Title: Phosphoserine aminotransferase (serC), Rhizobium favelukesii

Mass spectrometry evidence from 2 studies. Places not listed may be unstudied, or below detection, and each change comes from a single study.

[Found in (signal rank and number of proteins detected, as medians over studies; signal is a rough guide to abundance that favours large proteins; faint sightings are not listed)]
cultured cells: #1000 of 3300 (1 study)

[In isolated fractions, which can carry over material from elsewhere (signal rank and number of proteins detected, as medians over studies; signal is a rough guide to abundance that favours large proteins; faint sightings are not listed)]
cultured cells, cytosol: #19 of 1800 (1 study)
cultured cells, membranes: #140 of 2800 (1 study)